Title: UBX domain-containing protein 7 (Ubxn7) in Mus musculus

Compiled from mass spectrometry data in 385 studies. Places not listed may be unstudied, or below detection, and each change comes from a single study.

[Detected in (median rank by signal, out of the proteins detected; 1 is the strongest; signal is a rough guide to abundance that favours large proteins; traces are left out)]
spermatocytes | rank 1300 of 7000 (1 study)
CGR8 cells | rank 1200 of 6000 (1 study)
pancreatic epithelial cells | rank 1200 of 5400 (1 study)
neocortex | rank 1200 of 5100 (1 study)
embryonic cerebral cortex | rank 1300 of 6200 (2 studies, 1000 to 1700)
somites | rank 1600 of 7500 (1 study)
thymus | rank 1600 of 7800 (3 studies, 1300 to 2100)
anterior presomitic mesoderm | rank 1600 of 7500 (1 study)
gastruloids | rank 1300 of 5000 (1 study)
posterior presomitic mesoderm | rank 1600 of 7400 (1 study)
lung fibroblasts | rank 1600 of 7100 (1 study)
T cells | rank 1600 of 6100 (3 studies, 1100 to 2200)
neuroblastoma tumor | rank 1900 of 8200 (2 studies, 1500 to 2200)
Th2 cells | rank 1800 of 7200 (2 studies, 1500 to 2000)
retinal progenitor cells | rank 1500 of 4700 (1 study)
activated splenocytes | rank 1500 of 5000 (1 study)
CD4+ T cells | rank 1800 of 7100 (7 studies, 1300 to 2400)
γδT17 cells | rank 1700 of 6100 (1 study)
glomeruli | rank 2200 of 9700 (1 study)
neural progenitor cells | rank 1500 of 4600 (2 studies, 1200 to 1800)
retina | rank 1500 of 4500 (11 studies, middle half 1200 to 1800)
small intestine | rank 1600 of 5200 (1 study)
neural retina | rank 1800 of 6200 (2 studies, 1700 to 1900)
marginal zone B cells | rank 1600 of 4900 (1 study)
splenic marginal zone B cells | rank 1600 of 4900 (1 study)
head | rank 1800 of 5800 (1 study)
spleen B cells | rank 1800 of 5900 (2 studies, 1700 to 1900)
bone marrow pro/pre-B cells | rank 1500 of 4200 (1 study)
blood progenitor cells | rank 2100 of 8300 (1 study)
ovary | rank 2000 of 6900 (2 studies, 1800 to 2200)
CD8+ T cells | rank 2000 of 6600 (13 studies, middle half 1400 to 2500)
GT1-7 cells | rank 1500 of 3700 (1 study)
embryonic stem cells | rank 1700 of 4900 (26 studies, middle half 1600 to 2100)
Ba/F3 cells | rank 1800 of 5300 (2 studies)
cortical neurons (Mus musculus with West Nile virus) | rank 1700 of 4800 (1 study)
cortical neurons | rank 2000 of 6000 (5 studies, 1300 to 3300)
femur | rank 2000 of 6200 (1 study)
spleen T cells | rank 1500 of 3300 (1 study)
mIMCD-3 cells | rank 1800 of 5100 (2 studies, 1400 to 2200)
B cells | rank 2000 of 6000 (3 studies, 1500 to 3200)
embryo head | rank 2200 of 7400 (1 study)
neural stem cells | rank 1700 of 4000 (3 studies, 1200 to 2500)
CLU177 cells | rank 1700 of 4100 (1 study)
kidney glomerulus | rank 2500 of 8800 (1 study)
naive CD8+ T cells | rank 1800 of 4700 (2 studies, 1400 to 2300)
LLC cells | rank 2000 of 5500 (1 study)
Th17 cells | rank 1800 of 4600 (2 studies, 1700 to 2000)
microglia | rank 2100 of 6100 (8 studies, middle half 2000 to 2700)
round spermatids | rank 2100 of 6100 (2 studies, 2000 to 2300)
preMegE bone marrow progenitors | rank 1800 of 4200 (1 study)
morula | rank 1800 of 4300 (2 studies, 1700 to 1900)
AML cells | rank 2100 of 5600 (1 study)
spleen | rank 2400 of 7000 (10 studies, middle half 2000 to 3000)
gonadal adipose tissue | rank 2300 of 6400 (1 study)
cardiac outflow tract | rank 2300 of 6200 (1 study)
preCFU-E bone marrow progenitors | rank 1900 of 4400 (1 study)
pelvis | rank 2300 of 6100 (1 study)
forearm bone | rank 2300 of 6400 (1 study)
Pfa1 embryonic fibroblasts | rank 1300 of 1900 (1 study)
activated B cells | rank 2600 of 7800 (2 studies)
NIH-3T3 cells | rank 2100 of 5300 (6 studies, 820 to 2900)
pre-B cells | rank 1600 of 3000 (2 studies, 1400 to 1800)
astrocytes | rank 2400 of 6800 (2 studies, 1300 to 3500)
large intestine | rank 2500 of 7300 (1 study)
lineage-negative bone marrow cells | rank 1900 of 4000 (1 study)
bEnd.3 cells | rank 2200 of 5300 (2 studies, 2100 to 2200)
mini-oocytes | rank 2300 of 6000 (1 study)
reticulocytes | rank 1500 of 2500 (1 study)
inhibitory forebrain neurons | rank 1800 of 3800 (1 study)
muscle stem cells | rank 2300 of 5900 (2 studies, 2000 to 2500)
lymph node T cells | rank 2500 of 7000 (1 study)
LM3 cells | rank 2300 of 5800 (1 study)
primary myoblasts | rank 2400 of 6000 (1 study)
midbrain | rank 2200 of 5100 (1 study)
KPK cells | rank 1900 of 3700 (1 study)
pluripotent stem cells | rank 2600 of 7000 (1 study)
spermatogonia | rank 2700 of 7300 (1 study)
muscle satellite cells | rank 1600 of 2700 (1 study)
peritoneal mast cells | rank 2200 of 4700 (1 study)
full-grown oocytes | rank 2100 of 4200 (1 study)
dentate gyrus granule cell layer | rank 2000 of 3700 (1 study)
fibroblasts | rank 2600 of 6400 (2 studies, 1900 to 3200)
MII oocytes | rank 2300 of 5200 (2 studies, 2000 to 2600)
glomerulus | rank 2600 of 6300 (3 studies, 580 to 5400)
natural killer cells | rank 2200 of 4600 (2 studies, 2100 to 2200)
mammary tumor cells | rank 1700 of 2700 (1 study)
B16-F10 cells | rank 2800 of 7400 (1 study)
BV-2 cells | rank 2600 of 6200 (3 studies, 1500 to 3300)
intestine | rank 2900 of 7800 (2 studies, 2100 to 3700)
late 2-cell embryo | rank 2400 of 5200 (2 studies, 2000 to 2800)
bone marrow neutrophils | rank 2100 of 4000 (3 studies, 2000 to 2300)
C2C12 myotubes | rank 2500 of 5400 (2 studies, 120 to 4800)
pancreatic islets | rank 2900 of 7200 (4 studies, 2700 to 4800)
bone marrow inflammatory monocytes | rank 2800 of 6700 (1 study)
left ventricle | rank 2400 of 5100 (2 studies, 1500 to 3400)
late 1-cell embryo | rank 2500 of 5200 (2 studies, 2200 to 2800)
skin fibroblasts | rank 2500 of 5400 (1 study)
induced regulatory T cells | rank 2100 of 3800 (1 study)
cerebral cortex | rank 2900 of 6900 (6 studies, 1300 to 4200)
naive CD4+ T cells | rank 2100 of 3800 (3 studies, 1600 to 2200)
BMA3.1A7 cells | rank 2600 of 5500 (1 study)
embryonic fibroblasts | rank 2800 of 6500 (18 studies, middle half 2600 to 3300)
cytotoxic T cells | rank 2800 of 6600 (5 studies, 2400 to 3000)
embryo | rank 2600 of 5400 (2 studies, 1700 to 3400)
hepatoma cells | rank 3300 of 8600 (1 study)
bone marrow | rank 3100 of 7600 (2 studies, 2600 to 3600)
kidney medullary cells | rank 2300 of 4200 (1 study)
hematopoietic progenitor cells | rank 2900 of 6600 (1 study)
thalamus | rank 3400 of 8800 (1 study)
KP-1 cells | rank 2200 of 3600 (1 study)
Hepa 1-6 cells | rank 2800 of 6100 (2 studies, 2000 to 3700)
oocytes | rank 2200 of 3600 (2 studies, 2100 to 2300)
testis | rank 3200 of 7800 (4 studies, 2200 to 3900)
stomach | rank 3300 of 7700 (2 studies, 3000 to 3500)
blastocyst | rank 2500 of 4400 (3 studies, 2100 to 2800)
kidney | rank 3000 of 6700 (9 studies, middle half 2800 to 3300)
spinal cord stem cell cultures | rank 2600 of 4900 (1 study)
brain | rank 2900 of 6000 (20 studies, middle half 2500 to 3500)
peritoneal exudate cells | rank 2600 of 4700 (1 study)
B16 cells | rank 2800 of 5600 (1 study)
liver sinusoidal endothelial cells | rank 3100 of 6500 (1 study)
calvaria | rank 2600 of 4600 (1 study)
cortex | rank 3100 of 6700 (1 study)
cerebellum | rank 3000 of 6000 (7 studies, 800 to 3400)
Pfa1 cells | rank 2500 of 4100 (1 study)
calvarial osteoblasts | rank 2700 of 4800 (1 study)
Hoxb8 progenitor cells | rank 2700 of 4800 (1 study)
hepatocytes | rank 3000 of 5800 (2 studies, 1900 to 4100)
subcutaneous white adipose tissue | rank 3300 of 7100 (2 studies, 2300 to 4300)
mast cells | rank 3200 of 6600 (1 study)
glomerular endothelial cells | rank 2600 of 4000 (1 study)
hippocampus | rank 3300 of 6600 (13 studies, middle half 3000 to 3800)
C2C12 cells | rank 3100 of 6100 (2 studies, 2700 to 3600)
iKras PDAC cells | rank 2900 of 5100 (1 study)
bone marrow monocytes | rank 2600 of 4100 (1 study)
podocytes | rank 3500 of 7400 (1 study)
IMG microglial cells | rank 3600 of 7700 (2 studies, 3500 to 3700)
lung tumor | rank 2900 of 5000 (2 studies, 2000 to 3800)
spinal cord neural stem cells | rank 3000 of 5400 (1 study)
skeletal muscle | rank 3600 of 7500 (2 studies, 2700 to 4500)
MutuDC cells | rank 3300 of 6400 (1 study)
MH22a cells | rank 3300 of 6300 (1 study)
lung | rank 3400 of 6800 (10 studies, middle half 2700 to 3700)
pancreatic cancer cells | rank 3500 of 7100 (1 study)
lung neutrophils | rank 2700 of 4200 (1 study)
sublingual gland | rank 2600 of 3900 (1 study)
nucleus accumbens | rank 3100 of 5400 (1 study)
small cell lung cancer cells | rank 3200 of 5700 (1 study)
cortical cultures (Mus musculus with Human alphaherpesvirus 1) | rank 2700 of 4100 (1 study)
liver | rank 3400 of 6300 (32 studies, middle half 2600 to 4000)
ML-1 cells | rank 3600 of 7000 (1 study)
immortalized bone marrow-derived macrophages | rank 3100 of 5400 (2 studies, 2500 to 3700)
cortical cultures | rank 2800 of 4200 (1 study)
epididymal white adipose tissue | rank 3400 of 6200 (3 studies, 3200 to 4100)
bone marrow-derived macrophages | rank 3900 of 7800 (3 studies, 2400 to 4700)
N9 microglia | rank 3500 of 6300 (1 study)
striatum | rank 3500 of 6100 (6 studies, 2300 to 4900)
RAW264.7 cells | rank 3300 of 5300 (3 studies, 750 to 3900)
immortalized macrophages | rank 3200 of 4900 (1 study)
NSC-34 cells | rank 3600 of 6300 (1 study)
dorsal root ganglion | rank 4300 of 8800 (2 studies, 3700 to 4900)
hypothalamus | rank 3700 of 6700 (4 studies, 2900 to 4500)
right atrium | rank 3400 of 5500 (1 study)
left atrium | rank 3400 of 5500 (1 study)
kidney tubules | rank 3600 of 6100 (2 studies, 3200 to 4100)
forebrain | rank 4100 of 7600 (1 study)
paw skin | rank 3900 of 6900 (2 studies, 3200 to 4600)
aorta | rank 3300 of 4800 (1 study)
pericytes | rank 3400 of 5000 (1 study)
right ventricle | rank 3400 of 5100 (1 study)
heart | rank 3700 of 5900 (7 studies, 940 to 4000)
cultured microglia | rank 4100 of 7000 (1 study)
colon | rank 4600 of 8800 (3 studies, 3800 to 4800)
spinal cord | rank 3600 of 5400 (2 studies, 2400 to 4800)
peritoneal macrophages | rank 4000 of 6800 (1 study)
brain endothelial cells | rank 3700 of 5500 (3 studies, 3000 to 3800)
sciatic nerve | rank 4100 of 6700 (4 studies, 3100 to 4800)
blood myeloid cells | rank 3900 of 6000 (1 study)
E0771 cells | rank 3900 of 6000 (1 study)
lung adenocarcinoma cells | rank 3800 of 5500 (1 study)
spinal cord macrophages | rank 4700 of 8400 (1 study)
prefrontal cortex | rank 4100 of 6400 (1 study)
hippocampal neurons | rank 4400 of 7300 (2 studies, 4300 to 4500)
cortical astrocytes | rank 4200 of 6500 (1 study)
gonadal white adipocytes | rank 4600 of 7600 (1 study)
pancreas | rank 4600 of 7400 (2 studies, 4300 to 4800)
splenic red pulp macrophages | rank 4300 of 6400 (1 study)
proximal colon | rank 4100 of 5900 (1 study)
primary neurons | rank 5300 of 9200 (1 study)

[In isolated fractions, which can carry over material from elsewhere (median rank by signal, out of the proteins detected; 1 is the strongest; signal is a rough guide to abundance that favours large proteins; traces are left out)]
embryonic stem cells, chromatin | rank 890 of 5700 (2 studies, 760 to 1000)
retina outer nuclear layer, outer nuclear layer | rank 670 of 3200 (1 study)
mesothelial cells, cytosol | rank 910 of 4200 (1 study)
epiblast stem cells, chromatin | rank 920 of 4000 (1 study)
early differentiated embryonic stem cells, chromatin | rank 980 of 4200 (1 study)
stem cells, chromatin | rank 1100 of 4300 (1 study)
cerebral cortex, cytosol | rank 1700 of 8200 (1 study)
bone marrow neutrophils, neutrophil extracellular traps | rank 1300 of 4600 (1 study)
bone marrow neutrophils, neutrophil extracellular traps (Mus musculus with SFTS virus) | rank 1200 of 4200 (1 study)
bone marrow, cytoplasm | rank 1800 of 7300 (1 study)
hippocampus, cytosol | rank 1900 of 7800 (1 study)

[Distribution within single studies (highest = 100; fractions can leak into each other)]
thymus 100, spleen 37
microglia 100, BV-2 cells 20, cultured microglia 8
fractions of neural stem cells: cytosol 100, whole 73, nucleus 24

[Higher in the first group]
blastocysts from C57BL/6J female x PWK/PhJ male mice, cultured in vitro from 8-cell embryos vs full-grown oocytes of C57BL/6J female mice | blastocyst vs full-grown oocyte | 1.9-fold (n=2)
cultured mouse cells with mutant ZNG1 vs cultured mouse cells with wild-type ZNG1 | ZNG1 mutant vs wild type, both with Beng50 | 1.6-fold (n=4)
cultured primary mouse mast cells | IL-4 vs untreated | 1.6-fold (n=4)
mouse MH22a hepatoma cells | tirapazamine-resistant subline (kept in 5 µM tirapazamine) vs parental line | 1.4-fold (n=3)
sorted blood reticulocytes of mice | Ube2h conditional knockout vs wild type | 1.3-fold (n=3)
sorted blood reticulocytes of mice | Ypel5 conditional knockout vs wild type | 1.3-fold (n=3)
sorted male germ cells from mouse testis | round spermatids vs late diplotene spermatocytes | 1.5-fold (n=3)
testes of adult mice | Mov10l1 conditional knockout vs littermate control | 2.6-fold (n=5)

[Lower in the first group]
cytoplasmic fraction of bone marrow cells from INR leukemic mice co-cultured with bone marrow endothelial cells | Compound 27 Elovl1 inhibitor (5 days) vs vehicle | 1.9-fold (n=3)
membrane fraction of bone marrow cells from INR leukemic mice co-cultured with bone marrow endothelial cells | Compound 27 Elovl1 inhibitor (7 days) vs vehicle | 2.2-fold (n=3)
primary CD4+ T cells from mice transduced with an empty vector | CD3/CD28 activation for 24 h vs non-stimulated, empty vector | 1.5-fold (n=4)
primary CD4+ T cells from mice transduced with an empty vector | CD3/CD28 activation for 48 h vs non-stimulated, empty vector | 1.9-fold (n=4)
mouse embryonic fibroblasts and early iPSC colonies during reprogramming with Yamanaka factors | CYLD-deficient vs wild-type, day 3 of reprogramming | 2.2-fold (n=3)
mouse embryonic fibroblasts and early iPSC colonies during reprogramming with Yamanaka factors | CYLD-deficient vs wild-type, day 4 of reprogramming | 2.1-fold (n=3)
mouse EPP2 pancreatic cancer cells with doxycycline-induced Cas9 | Elp3 knockout vs control, both DMSO | 1.5-fold (n=5)
mouse EPP2 pancreatic cancer cells with doxycycline-induced Cas9 | Ctu1 knockout vs control, both with 50 nM rapamycin | 1.8-fold (n=5)
mouse EPP2 pancreatic cancer cells with doxycycline-induced Cas9 | Elp3 knockout vs control, both with 50 nM rapamycin | 1.8-fold (n=5)
mouse EPP2 pancreatic cancer cells with doxycycline-induced Cas9 | 50 nM rapamycin (40 h) vs DMSO in Ctu1 knockout cells | 1.6-fold (n=5)
mouse embryonic stem cell-derived gastruloids | 72 h vs 0 h | 1.7-fold (n=3)
mouse embryonic stem cell-derived gastruloids | 96 h vs 0 h | 1.6-fold (n=3)
immortalized bone-marrow-derived macrophages from mice | Pam3CSK4 (100 ng/mL, 6 h) vs untreated | 2.2-fold (n=3)
kidney of C57BL/6J mice | 4 weeks vs 1 week of age | 1.8-fold (n=10)
livers of adult female mice after 24 h fasting | hepatocyte Tsc1 knockout with RagA GTP vs wild type | 1.4-fold (n=4)
cultured primary mouse mast cells | IgE and IL-33 vs untreated | 1.7-fold (n=4)
mouse embryonic fibroblast (MEF) cells | osmotic stress (sucrose 450 mosm/L, 24 h) vs control medium, both Bpgm knockdown | 2.2-fold (n=5)
pancreatic islets of female mice | beta-cell Vps41 knockout vs floxed control | 1.8-fold (n=3)
primary hepatocytes isolated from liver of adult male C57BL/6NTac mice and 2D-cultured vs liver of adult male C57BL/6NTac mice | 24 h 2D culture of primary hepatocytes vs whole liver | 2.9-fold (n=8)
subcutaneous white adipose tissue of male C57BL/6J mice | cold (5 °C) vs thermoneutral (30 °C), 3 weeks | 1.7-fold (n=5)

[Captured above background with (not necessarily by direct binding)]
streptavidin pull-downs of biotin-tetrazine clicked proteins from mouse DC2.4 dendritic cells | 10 µM sterculic acid vs vehicle, both after 100 ng/mL LPS for 24 h | 3.3-fold (n=3)
streptavidin pull-downs from L3-L5 dorsal root ganglia of adult mice fed biotin water | Advillin-Cre TurboID vs Cre-negative control, both given biotin water | quantified only in TurboID neurons (n=8)

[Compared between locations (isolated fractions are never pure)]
Mus musculus | brain capillary fraction vs whole brain lysate | 5.5-fold higher (n=4)
Mus musculus | dentate gyrus granule cells vs CA pyramidal cells | 2.4-fold higher (n=2)
mouse neural stem cells | nucleus vs whole cell input | 3-fold lower (n=4)
mouse neural stem cells | nucleus vs cytosol | 4.3-fold lower (n=4)
Mus musculus | outer nuclear layer vs photoreceptor segments, in control mice | 2.1-fold higher (n=6)
Mus musculus | thymus vs spleen | 2.3-fold higher (n=3)

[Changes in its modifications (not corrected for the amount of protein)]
S258 phosphorylation (Q6P5G6): 3T3-L1 adipocytes differentiated in culture from fibroblasts | BCNU and auranofin (2 h) vs untreated, both stimulated with insulin | 2-fold higher (n=4)
S258 phosphorylation (Q6P5G6): mouse 3T3-L1 adipocytes differentiated in culture | insulin (100 nM, 10 min) vs no insulin, in control cells | 4-fold higher (n=6)
S258 phosphorylation (Q6P5G6): mouse Ba/F3 pro-B cells expressing JAK2 V617F | Ybx1 shRNA knockdown vs non-targeting shRNA | 2.2-fold higher (n=4)
S258 phosphorylation (Q6P5G6): mouse embryonic stem cells (E14TG2a) differentiated towards epiblast-like cells | 6 h of epiblast-like cell induction vs untreated | 9.2-fold lower (n=4)
S258 phosphorylation (Q6P5G6): mouse embryonic stem cells (E14TG2a) differentiated towards epiblast-like cells | 72 h of epiblast-like cell induction vs untreated | 2.8-fold lower (n=4)
S258 phosphorylation (Q6P5G6): mouse embryonic stem cells grown in SILAC medium | etoposide (0.5 µM, 4 h) vs untreated | 2.2-fold higher (n=2)
S258 phosphorylation (Q6P5G6): cultured hippocampal neurons from mouse embryos (DIV21) | high KCl (56 mM, 5 min) vs low KCl (5.6 mM, 5 min) | 1.4-fold higher (n=4)
S258 phosphorylation (Q6P5G6): quiescent primary lung fibroblasts from mice, grown to confluence in culture | 32 °C vs 37 °C, both in 350 mOsm/l medium | 1.4-fold lower (n=2)
S258 and/or S266 phosphorylation (Q6P5G6): mouse Ba/F3 pro-B cells expressing JAK2 | ruxolitinib and EPO vs EPO alone, wild-type JAK2 | 3.1-fold lower (n=4)
S266 phosphorylation (Q6P5G6): mouse 3T3-L1 adipocytes differentiated in culture | dexamethasone vs untreated, both insulin-stimulated | 2.1-fold higher (n=4)
S266 phosphorylation (Q6P5G6): mouse 3T3-L1 adipocytes differentiated in culture | antimycin A vs untreated, both insulin-stimulated | 2.3-fold higher (n=4)
S266 phosphorylation (Q6P5G6): mouse 3T3-L1 adipocytes differentiated in culture | dexamethasone vs untreated, both unstimulated | 5.3-fold higher (n=4)
S266 phosphorylation (Q6P5G6): mouse 3T3-L1 adipocytes differentiated in culture | antimycin A vs untreated, both unstimulated | 3-fold higher (n=4)
S266 phosphorylation (Q6P5G6): mouse Ba/F3 pro-B cells expressing JAK2 V617F | Ybx1 shRNA knockdown vs non-targeting shRNA | 2.1-fold higher (n=4)
S266 phosphorylation (Q6P5G6): ULK1/ULK2 double knockout mouse embryonic fibroblasts | HBSS starvation (1 h) vs fed DMEM, in ULK1-re-expressing cells | 1.7-fold higher (n=5)
S288 phosphorylation (UID31932): mouse IB10 embryonic stem cells | 0.1 Gy X-rays vs unirradiated, 24 h after irradiation | 1.8-fold higher (n=6)
S288 phosphorylation (UID31932): Xrcc5 (Ku80) knockout mouse IB10 embryonic stem cells | 1 Gy X-rays vs unirradiated, 0.5 h after irradiation, in Xrcc5 (Ku80) knockout cells | 1.7-fold lower (n=4)
S373 phosphorylation (Q6P5G6): mouse 3T3-L1 adipocytes differentiated in culture | dexamethasone vs untreated, both insulin-stimulated | 1.9-fold higher (n=4)
S373 phosphorylation (Q6P5G6): mouse 3T3-L1 adipocytes differentiated in culture | TNF vs untreated, both insulin-stimulated | 1.6-fold higher (n=4)
S373 phosphorylation (Q6P5G6): mouse 3T3-L1 adipocytes differentiated in culture | dexamethasone vs untreated, both unstimulated | 1.8-fold higher (n=4)
S373 phosphorylation (Q6P5G6): mouse Ba/F3 pro-B cells expressing JAK2 | ruxolitinib and EPO vs EPO alone, wild-type JAK2 | 3-fold higher (n=4)